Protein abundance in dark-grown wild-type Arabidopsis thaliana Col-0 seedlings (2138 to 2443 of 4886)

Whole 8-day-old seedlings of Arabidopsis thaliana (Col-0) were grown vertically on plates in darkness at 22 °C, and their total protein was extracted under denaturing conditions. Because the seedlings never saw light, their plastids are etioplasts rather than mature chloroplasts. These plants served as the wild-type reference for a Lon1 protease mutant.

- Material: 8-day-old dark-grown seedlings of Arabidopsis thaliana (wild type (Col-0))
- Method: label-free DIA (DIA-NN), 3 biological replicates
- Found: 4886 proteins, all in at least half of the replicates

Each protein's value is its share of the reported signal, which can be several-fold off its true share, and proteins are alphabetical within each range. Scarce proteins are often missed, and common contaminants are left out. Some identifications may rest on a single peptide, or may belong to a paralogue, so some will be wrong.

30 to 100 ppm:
- 2ODDC23.1 Homoarginine-6-hydroxylase 2-ODD-C23.1 [Q84MB6]
- AAAS Aladin [Q8GWR1]
- AAE15/AAE16 Long-chain-fatty-acid--[acyl-carrier-protein] ligase AEE15, chloroplastic [Q8W471]
- AAE17/AAE18 Probable acyl-activating enzyme 17, peroxisomal [F4KBF3]
- AAP19-2/AAP19-1 AP-1 complex subunit sigma-2 [O23685]
- ABCB25 ABC transporter B family member 25, mitochondrial [Q9LVM1]
- ABCC2/ABCC1 ABC transporter C family member 2 [Q42093]
- ABCG7 ABC transporter G family member 7 [Q9ZU35]
- ACP1 Acyl carrier protein 1, chloroplastic [P11829]
- AGAL1 Alpha-galactosidase 1 [Q9FT97]
- AHL19 AT-hook motif nuclear-localized protein 19 [Q9SR17]
- AIR9 187-kDa microtubule-associated protein AIR9 [F4IIU4]
- ALA1 Phospholipid-transporting ATPase 1 [P98204]
- ALIS1 ALA-interacting subunit 1 [Q9LTW0]
- AMT2 Ammonium transporter 2 [Q9M6N7]
- AP5M AP-5 complex subunit mu [Q8W0Z6]
- APP2 Aminopeptidase P2 [Q8RY11]
- APRF1 Protein ANTHESIS POMOTING FACTOR 1 [Q9LYK6]
- ASA1/ASA2 Anthranilate synthase alpha subunit 1, chloroplastic [P32068]
- At1g07360/At2g29580 Zinc finger CCCH domain-containing protein 4 [Q9LNV5]
- At1g07440/At2g29300/TRI Tropinone reductase homolog At1g07440 [P0DKI3]
- At1g14910/At2g01600/At5g35200 Putative clathrin assembly protein At1g14910 [P94017]
- At1g22800 Putative methyltransferase At1g22800, mitochondrial [O80543]
- At1g27530 Ubiquitin-fold modifier-conjugating enzyme 1 [Q9SXC8]
- At1g28570/At1g28580 GDSL esterase/lipase At1g28570 [Q9FXJ1]
- At1g48230/At3g17430 Probable sugar phosphate/phosphate translocator At1g48230 [Q9LNH5]
- At1g50920 Nucleolar GTP-binding protein 1 [Q9C6I8]
- At1g55890 Small ribosomal subunit protein mS78 (rPPR3a) [Q9LG23]
- At1g60990 Putative transferase At1g60990, chloroplastic [Q681Y3]
- At1g61900 Uncharacterized GPI-anchored protein At1g61900 [Q8GUI4]
- At1g65010 Putative WEB family protein At1g65010, chloroplastic [F4I8B9]
- At1g69460/At1g26690 Transmembrane emp24 domain-containing protein p24delta10 [Q8VY92]
- At1g74320 Probable choline kinase 2 [Q8L518]
- At1g76200 NADH dehydrogenase [ubiquinone] 1 beta subcomplex subunit 2 [Q8LDK3]
- At1g80180 MAPK kinase substrate protein At1g80180 [Q9SSC1]
- At2g02050 NADH dehydrogenase [ubiquinone] 1 beta subcomplex subunit 7 [Q9SKC9]
- At2g37230 Large ribosomal subunit protein mL102 (rPPR5) [Q9ZUU3]
- At2g38610 KH domain-containing protein At2g38610 [Q9ZVI3]
- At2g45070 Protein transport protein Sec61 subunit beta [P38389]
- At3g05730 Defensin-like protein 205 [Q9M9M3]
- At3g06035 Uncharacterized GPI-anchored protein At3g06035 [Q84MC0]
- At3g08860 Alanine--glyoxylate aminotransferase 2 homolog 3, mitochondrial [Q9SR86]
- At3g08930 LIMR family protein At3g08930 [Q9SR93]
- At3g13560 Glucan endo-1,3-beta-glucosidase 4 [Q94CD8]
- At3g19810 Large ribosomal RNA subunit accumulation protein YCED homolog 1, chloroplastic [Q9LT27]
- At3g25290 Cytochrome b561 and DOMON domain-containing protein At3g25290 [Q9LSE7]
- At3g26560 Probable pre-mRNA-splicing factor ATP-dependent RNA helicase DEAH5 [Q38953]
- At3g27390 Uncharacterized membrane protein At3g27390 [Q8GUM4]
- At3g46220 E3 UFM1-protein ligase 1 homolog [Q9LX73]
- At3g48460 GDSL esterase/lipase At3g48460 [Q9STM6]
- At3g50520 Phosphoglycerate mutase-like protein 4 [Q9SCS3]
- At3g51130 PHAF1 protein At3g51130 [Q9SD33]
- At3g53970 Probable proteasome inhibitor [Q9M330]
- At3g59040 Pentatricopeptide repeat-containing protein At3g59040 [Q9LYT2]
- At4g06744 Uncharacterized protein At4g06744 [Q8W3M4]
- At4g11175 Translation initiation factor IF-1, chloroplastic [O82499]
- At4g12130 Putative transferase At4g12130, mitochondrial [Q8L733]
- At4g16800 Probable enoyl-CoA hydratase 2, mitochondrial [F4JML5]
- At4g22300 Probable carboxylesterase SOBER1-like [Q8GYK2]
- At4g29670 Thioredoxin-like 2-2, chloroplastic [Q8LCT3]
- At4g31140 Glucan endo-1,3-beta-glucosidase 5 [Q9M088]
- At5g03900 Uncharacterized protein At5g03900, chloroplastic [Q8GW20]
- At5g09300/At1g21400 2-oxoisovalerate dehydrogenase subunit alpha 2, mitochondrial [Q84JL2]
- At5g14450 GDSL esterase/lipase At5g14450 [Q9LY84]
- At5g15980 Small ribosomal subunit protein mS81 (rPPR8) [Q8LPF1]
- At5g18400 Anamorsin homolog [Q8L7Z3]
- At5g24840 tRNA (guanine-N(7)-)-methyltransferase [Q8GXB7]
- At5g39900/At5g08650 Translation factor GUF1 homolog, mitochondrial [Q9FLE4]
- At5g47570 NADH dehydrogenase [ubiquinone] 1 beta subcomplex subunit 8, mitochondrial [Q9FGK0]
- At5g49980 Transport inhibitor response 1-like protein [Q9LTX2]
- At5g55860 WEB family protein At5g55860 [Q9LVQ4]
- At5g58090 Glucan endo-1,3-beta-glucosidase 6 [Q93Z08]
- At5g65560 Pentatricopeptide repeat-containing protein At5g65560 [Q9LSL9]
- ATJ13 Chaperone protein dnaJ 13 [Q39079]
- ATJ15 Chaperone protein dnaJ 15 [Q9ZSY2]
- ATM Serine/threonine-protein kinase ATM [Q9M3G7]
- ATXR2 Histone-lysine N-methyltransferase ATXR2 [Q5PP37]
- BZIP30 bZIP transcription factor 30 [Q9SIG8]
- CAR10 Protein C2-DOMAIN ABA-RELATED 10 [Q9ZVF1]
- CAX1 Vacuolar cation/proton exchanger 1 [Q39253]
- CBP20 Nuclear cap-binding protein subunit 2 [Q9XFD1]
- CCC1 Cation-chloride cotransporter 1 [Q2UVJ5]
- CFM3A/CFM3B/CFM2 CRM-domain containing factor CFM3A, chloroplastic/mitochondrial [F4J2U9]
- CHMP1A/CHMP1B ESCRT-related protein CHMP1A [Q8LE58]
- CHR17/CHR4/CHR11 ISWI chromatin-remodeling complex ATPase CHR17 [F4JY24]
- CID6 Polyadenylate-binding protein-interacting protein 6 [Q6NQH9]
- CIP7 COP1-interacting protein 7 [O80386]
- COAD Phosphopantetheine adenylyltransferase [Q9ZPV8]
- COG4 Conserved oligomeric Golgi complex subunit 4 [Q8L838]
- COG5 Conserved oligomeric Golgi complex subunit 5 [Q9C9V9]
- CPI1 Cycloeucalenol cycloisomerase [Q9M643]
- CPK1/CPK2 Calcium-dependent protein kinase 1 [Q06850]
- CPK5/CPK6 Calcium-dependent protein kinase 5 [Q38871]
- CRK3/CRK2/CRK5 Cysteine-rich receptor-like protein kinase 3 [Q9CAL2]
- CSN2 COP9 signalosome complex subunit 2 [Q8W207]
- CSN6B/CSN6A COP9 signalosome complex subunit 6b [Q8W1P0]
- CSN8 COP9 signalosome complex subunit 8 [P43255]
- CTPA2 Carboxyl-terminal-processing peptidase 2, chloroplastic [O23614]
- CUL3B/CUL3A Cullin-3B [Q9C9L0]
- CXE2 Probable carboxylesterase 2 [Q9SX78]
- CXXS1 Thioredoxin-like protein CXXS1 [Q8LDI5]
- CYB561C Probable transmembrane ascorbate ferrireductase 3 [Q67ZF6]
- CYP21-3 Peptidyl-prolyl cis-trans isomerase CYP21-3, mitochondrial [Q94A16]
- CYP71B5 Cytochrome P450 71B5 [O65784]
- CYS3 Cysteine proteinase inhibitor 3 [Q41906]
- DDB1B/DDB1A DNA damage-binding protein 1b [O49552]
- DDL FHA domain-containing protein DDL [Q8W4D8]
- DHDPS2/DHDPS1 4-hydroxy-tetrahydrodipicolinate synthase 2, chloroplastic [Q9FVC8]
- DSPTP1B Dual specificity protein phosphatase 1B [Q9M8K7]
- DWF5 7-dehydrocholesterol reductase [Q9LDU6]
- E1-BETA-2/PDH-E1 BETA Pyruvate dehydrogenase E1 component subunit beta-3, chloroplastic [O64688]
- EBS Chromatin remodeling protein EBS [F4JL28]
- EDA2 Probable serine protease EDA2 [Q1PF50]
- EIF4E1 Eukaryotic translation initiation factor 4E-1 [O23252]
- ELP1 Elongator complex protein 1 [Q9FNA4]
- EMB1187 Probable ethanolamine kinase [O81024]
- EMB2369 Leucine--tRNA ligase, chloroplastic/mitochondrial [Q9XEA0]
- EMB514 Protein EMBRYO DEFECTIVE 514 [Q8L557]
- ENGASE1/ENGASE2 Cytosolic endo-beta-N-acetylglucosaminidase 1 [F4JZC2]
- ERABP1 Auxin-binding protein 1 [P33487]
- ERD6 Sugar transporter ERD6 [O04036]
- ETFQO Electron transfer flavoprotein-ubiquinone oxidoreductase, mitochondrial [O22854]
- FAD-OXR Berberine bridge enzyme-like 22 [Q9SUC6]
- FHIT Bifunctional bis(5'-adenosyl)-triphosphatase/adenylylsulfatase FHIT [F4KEV7]
- FIGL1 ATPase family AAA domain-containing protein FIGL1 [F4JEX5]
- FKBP16-1 Peptidyl-prolyl cis-trans isomerase FKBP16-1, chloroplastic [Q944B0]
- FLK Flowering locus K homology domain [Q9SR13]
- FTA Protein farnesyltransferase/geranylgeranyltransferase type-1 subunit alpha [Q9LX33]
- FTSH12 ATP-dependent zinc metalloprotease FTSH 12, chloroplastic [Q9SAJ3]
- FTSHI1 Probable inactive ATP-dependent zinc metalloprotease FTSHI 1, chloroplastic [O22993]
- FZL Probable transmembrane GTPase FZO-like, chloroplastic [Q1KPV0]
- GB1 Guanine nucleotide-binding protein subunit beta [P49177]
- GB210 Nuclear pore complex protein GP210 [F4KHD8]
- GBF1 G-box-binding factor 1 [P42774]
- GC1 Golgin candidate 1 [Q8S8N9]
- GCP1 Probable tRNA N6-adenosine threonylcarbamoyltransferase, mitochondrial [O22145]
- GDPD5 Glycerophosphodiester phosphodiesterase GDPD5 [Q9C907]
- GFA2 Chaperone protein dnaJ GFA2, mitochondrial [Q8GWW8]
- GGR Heterodimeric geranylgeranyl pyrophosphate synthase small subunit, chloroplastic [Q39108]
- GN/GNL1 ARF guanine-nucleotide exchange factor GNOM [Q42510]
- GPT1 Glucose-6-phosphate/phosphate translocator 1, chloroplastic [Q9M5A9]
- GRXS15 Monothiol glutaredoxin-S15, mitochondrial [Q8LBK6]
- HCAR 7-hydroxymethyl chlorophyll a reductase, chloroplastic [Q8GS60]
- HMGB3 High mobility group B protein 3 [P93047]
- HNL Alpha-hydroxynitrile lyase [Q9LFT6]
- IF3-2/IF3-4 Translation initiation factor IF3-2, chloroplastic [O82234]
- IMPL1 Phosphatase IMPL1, chloroplastic [Q94F00]
- IPK2b/IPK2a Inositol polyphosphate multikinase beta [Q9FLT2]
- ITPK4 Inositol 1,3,4-trisphosphate 5/6-kinase 4 [O80568]
- KIN11/KIN10 SNF1-related protein kinase catalytic subunit alpha KIN11 [P92958]
- LCB1 Long chain base biosynthesis protein 1 [Q94IB8]
- LCMT1 Leucine carboxyl methyltransferase 1 homolog [Q8VY08]
- LFG2 Protein LIFEGUARD 2 [Q9M1V9]
- LHT1 Lysine histidine transporter 1 [Q9FKS8]
- LPAT1 1-acyl-sn-glycerol-3-phosphate acyltransferase LPAT1, chloroplastic [Q8GXU8]
- LPPG Lipid phosphate phosphatase gamma [Q6NLA5]
- LTD Protein LHCP TRANSLOCATION DEFECT [Q8VY88]
- LTP10 Non-specific lipid-transfer protein 10 [Q9LZV9]
- LUT2 Lycopene epsilon cyclase, chloroplastic [Q38932]
- M17 Late embryogenesis abundant protein M17 [Q9S7S3]
- MES14 Putative methylesterase 14, chloroplastic [Q9FVW3]
- MKK4/MKK5 Mitogen-activated protein kinase kinase 4 [O80397]
- MOCS3 Adenylyltransferase and sulfurtransferase MOCS3 [Q9ZNW0]
- MOS1 Protein MODIFIER OF SNC1 1 [Q9SB63]
- MOS14 Transportin MOS14 [Q8GUL2]
- MPK2/MPK7 Mitogen-activated protein kinase 2 [Q39022]
- MSRB2/MSRB5 Peptide methionine sulfoxide reductase B2, chloroplastic [Q9C5C8]
- MTK Methylthioribose kinase [Q9C6D2]
- NAA20 N-terminal acetyltransferase B complex catalytic subunit NAA20 [Q8LGI8]
- NAPRT2/NAPRT1 Nicotinate phosphoribosyltransferase 2 [Q84WV8]
- NPF6.3 Protein NRT1/ PTR FAMILY 6.3 [Q05085]
- NUDT1 Nudix hydrolase 1 [Q9CA40]
- NUDT15 Nudix hydrolase 15, mitochondrial [Q8GYB1]
- NUDT23 Nudix hydrolase 23, chloroplastic [P93740]
- NUP1 Nuclear pore complex protein NUP1 [Q9CAF4]
- OEP61 Outer envelope protein 61 [B7ZWR6]
- OPR7 12-oxophytodienoate reductase 7 [Q6Z965]
- OS9 Protein OS-9 homolog [Q8GWH3]
- OTU1 OVARIAN TUMOR DOMAIN-containing deubiquitinating enzyme 1 [Q8LG98]
- OVA5 Lysine--tRNA ligase, chloroplastic/mitochondrial [Q9LJE2]
- PAGR Protein PECTIC ARABINOGALACTAN SYNTHESIS-RELATED [Q9LIN9]
- PAO5 Probable polyamine oxidase 5 [Q9SU79]
- PAT07/PAT09 Probable protein S-acyltransferase 7 [Q0WQK2]
- PATL6 Patellin-6 [Q9SCU1]
- PBC2/PBC1 Proteasome subunit beta type-3-B [O81153]
- PDF1.1 Defensin-like protein 13 [P30224]
- PDIL5-3/PDIL5-4 Protein disulfide-isomerase 5-3 [Q9LJU2]
- PDX12 Pyridoxal 5'-phosphate synthase-like subunit PDX1.2 [Q9ZNR6]
- PDX2 Probable pyridoxal 5'-phosphate synthase subunit PDX2 [Q8LAD0]
- PER50/PER51 Peroxidase 50 [Q43731]
- PES1 Phytyl ester synthase 1, chloroplastic [Q9ZVN2]
- PGLP2 Phosphoglycolate phosphatase 2 [Q8GWU0]
- PIFI Protein POST-ILLUMINATION CHLOROPHYLL FLUORESCENCE INCREASE, chloroplastic [Q9LVZ5]
- PLDBETA2/PLDBETA1/PLDGAMMA1 Phospholipase D beta 2 [O23078]
- PME25/PME47 Probable pectinesterase/pectinesterase inhibitor 25 [Q94CB1]
- PME32/PME44 Probable pectinesterase/pectinesterase inhibitor 32 [Q9LXK7]
- PMP22 Peroxisomal membrane protein PMP22 [Q9ZS51]
- PNG1 Peptide-N(4)-(N-acetyl-beta-glucosaminyl)asparagine amidase [Q9FGY9]
- PNM1 Small ribosomal subunit protein mL104 (rPPR9) [Q9FME4]
- PP16-2 16 kDa phloem protein 2 [Q9C8S6]
- PPA5/PPA2/PPA1 Soluble inorganic pyrophosphatase 5 [O82597]
- PPD4 PsbP domain-containing protein 4, chloroplastic [O49292]
- PPD6 PsbP domain-containing protein 6, chloroplastic [Q9LXX5]
- PRA1B1 PRA1 family protein B1 [Q9LYN0]
- PRP31 U4/U6 small nuclear ribonucleoprotein Prp31 homolog [Q8RXN6]
- PRS3 Ribose-phosphate pyrophosphokinase 3, chloroplastic [Q93Z66]
- PSAF Photosystem I reaction center subunit III, chloroplastic [Q9SHE8]
- PSB28 Photosystem II reaction center PSB28 protein, chloroplastic [Q8W0Y8]
- psbF Cytochrome b559 subunit beta [P62095]
- PTAC14 Protein PLASTID TRANSCRIPTIONALLY ACTIVE 14 [Q84JF5]
- PTAC2 Pentatricopeptide repeat-containing protein At1g74850, chloroplastic [Q9S7Q2]
- PTAC7 Protein PLASTID TRANSCRIPTIONALLY ACTIVE 7 [Q8VZV9]
- PUP18 Probable purine permease 18 [Q9C508]
- PUR7 Phosphoribosylaminoimidazole-succinocarboxamide synthase, chloroplastic [P38025]
- PVA21 Vesicle-associated protein 2-1 [Q9LVU1]
- PXG1/PXG2 Peroxygenase 1 [O81270]
- PXMT1 Paraxanthine methyltransferase 1 [Q9C9M3]
- QUA2 Probable pectin methyltransferase QUA2 [Q9C9Q8]
- RBL15 Rhomboid-like protein 15 [Q8LB17]
- RCCR Red chlorophyll catabolite reductase, chloroplastic [Q8LDU4]
- RDR6 RNA-dependent RNA polymerase 6 [Q9SG02]
- REIL2 Cytoplasmic 60S subunit biogenesis factor REI1 homolog 2 [Q9ZQ18]
- RER1A/RER1B Protein RER1A [O48670]
- RGLG4 E3 ubiquitin-protein ligase RGLG4 [Q9SAL0]
- RGTA1 Geranylgeranyl transferase type-2 subunit alpha 1 [Q8VYB7]
- RH22 DEAD-box ATP-dependent RNA helicase 22 [Q944S1]
- RH31/RH26 DEAD-box ATP-dependent RNA helicase 31 [Q9FFQ1]
- RH50 DEAD-box ATP-dependent RNA helicase 50 [Q8GUG7]
- RID2 18S rRNA (guanine-N(7))-methyltransferase RID2 [Q9LVD0]
- RIN1 RuvB-like protein 1 [Q9FMR9]
- RNC1 Ribonuclease III domain-containing protein RNC1, chloroplastic [Q9SZV0]
- ROSY1 MD-2-related lipid-recognition protein ROSY1 [Q9AST8]
- RPH1 Protein RESISTANCE TO PHYTOPHTHORA 1, chloroplastic [Q9ZU82]
- RPL7A Large ribosomal subunit protein uL30z [Q9SAI5]
- RPN13 26S proteasome regulatory subunit RPN13 [O48726]
- RRP6L2 Protein RRP6-like 2 [A9LLI7]
- RSA1 Protein SHORT ROOT IN SALT MEDIUM 1 [F4IS91]
- RTM2 Inactive protein RESTRICTED TEV MOVEMENT 2 [D5K211]
- SBT1.6 Subtilisin-like protease SBT1.6 [O49607]
- SCL30 Serine/arginine-rich SC35-like splicing factor SCL30 [Q8L3X8]
- SCPL42 Serine carboxypeptidase-like 42 [Q9FH05]
- SDH7A Succinate dehydrogenase subunit 7A, mitochondrial [Q9C5E8]
- SEOA Protein SIEVE ELEMENT OCCLUSION A [Q93XX2]
- SERGT1 Peptidyl serine alpha-galactosyltransferase [Q8VYF9]
- SH3P3 SH3 domain-containing protein 3 [Q8L7W0]
- SHH2 Protein SAWADEE HOMEODOMAIN HOMOLOG 2 [Q8RWJ7]
- SKIP SNW/SKI-interacting protein [O80653]
- SKS1 Monocopper oxidase-like protein SKS1 [Q8VXX5]
- SMG7 Nonsense-mediated mRNA decay factor SMG7 [A9QM73]
- SOQ1 Protein SUPPRESSOR OF QUENCHING 1, chloroplastic [Q8VZ10]
- SPP2 Probable sucrose-phosphatase 2 [Q9SJ66]
- SR45 Serine/arginine-rich splicing factor SR45 [Q9SEE9]
- SRF6 Protein STRUBBELIG-RECEPTOR FAMILY 6 [Q9C8M9]
- SRF8 Protein STRUBBELIG-RECEPTOR FAMILY 8 [Q6R2J8]
- SS3 Starch synthase 3, chloroplastic/amyloplastic [F4IAG2]
- STP13 Sugar transport protein 13 [Q94AZ2]
- STP7 Sugar transport protein 7 [O04249]
- STR15 Rhodanese-like domain-containing protein 15, chloroplastic [Q38853]
- STR2 Thiosulfate/3-mercaptopyruvate sulfurtransferase 2 [Q24JL3]
- SUC2 Sucrose transport protein SUC2 [Q39231]
- SUS1/SUS2/SUS4/… Sucrose synthase 1 [P49040]
- SYP51 Syntaxin-51 [Q9SA23]
- TDX TPR repeat-containing thioredoxin TDX [Q8VWG7]
- TENA_E Bifunctional TENA-E protein [Q9ASY9]
- TET3 Tetraspanin-3 [Q9M1E7]
- TH1 Thiamine biosynthetic bifunctional enzyme TH1, chloroplastic [Q5M731]
- TIC100 Protein TIC 100 [Q8LPR8]
- TIM13 Mitochondrial import inner membrane translocase subunit TIM13 [Q9XH48]
- TIM23-2 Mitochondrial import inner membrane translocase subunit TIM23-2 [Q38820]
- TIM44-2 Mitochondrial import inner membrane translocase subunit TIM44-2 [Q5XF06]
- TIM50 Mitochondrial import inner membrane translocase subunit TIM50 [Q8VYE2]
- TOL4/TOL3 TOM1-like protein 4 [Q6NQK0]
- TOM5 Mitochondrial import receptor subunit TOM5 homolog [Q9SD80]
- TON1B/TON1A Protein TONNEAU 1b [Q9FQ24]
- TRPA1/TSA1 Tryptophan synthase alpha chain [O22765]
- TRX2 Thioredoxin H2 [Q38879]
- TTM2/TTM1 Inorganic pyrophosphatase TTM2 [Q9C664]
- U2A' U2 small nuclear ribonucleoprotein A' [P43333]
- UBA2C UBP1-associated protein 2C [Q9LKA4]
- UBC27 Ubiquitin-conjugating enzyme E2 27 [Q9FI61]
- UBC30 Ubiquitin-conjugating enzyme E2 30 [Q9FKT3]
- UBP1C/UBP1B/UBP1A Oligouridylate-binding protein 1C [Q9LJH8]
- UBP24 Ubiquitin carboxyl-terminal hydrolase 24 [Q9FPS3]
- UGT72B2/UGT72B3 UDP-glycosyltransferase 72B2 [Q8W4C2]
- UGT87A2 UDP-glycosyltransferase 87A2 [O64733]
- UGT89B1 Flavonol 3-O-glucosyltransferase UGT89B1 [Q9C9B0]
- UPF2 Regulator of nonsense transcripts UPF2 [F4IUX6]
- UPL3 E3 ubiquitin-protein ligase UPL3 [Q6WWW4]
- URE Urease [Q9SR52]
- UXT3 UDP-xylose transporter 3 [Q8RXL8]
- VCL1 Protein VACUOLELESS1 [Q93VQ0]
- VPS24-1 Vacuolar protein sorting-associated protein 24 homolog 1 [Q9FFB3]
- VPS25 Vacuolar protein sorting-associated protein 25 [Q8VZC9]
- VPS39 Vacuolar sorting protein 39 [Q8L5Y0]
- VPS51 Vacuolar protein sorting-associated protein 51 homolog [Q0WQ75]
- VPS52/P2 Vacuolar protein sorting-associated protein 52 A [Q94KD3]
- VPS53 Vacuolar protein sorting-associated protein 53 A [Q0WQF4]
- VPS9A Vacuolar protein sorting-associated protein 9A [Q9LT31]
- VRN1/REM19 B3 domain-containing transcription factor VRN1 [Q8L3W1]
- XCP2 Cysteine protease XCP2 [Q9LM66]
- XRN2/XRN3/XRN4 5'-3' exoribonuclease 2 [Q9FQ02]
- XRN3/XRN4 5'-3' exoribonuclease 3 [Q9FQ03]
- XXT2/XXT1 Xyloglucan 6-xylosyltransferase 2 [O22775]
- ycf4 Photosystem I assembly protein Ycf4 [A4QJU4]
- YLS8 Thioredoxin-like protein YLS8 [Q9FE62]
- ZEU1 Thymidylate kinase [Q0WW55]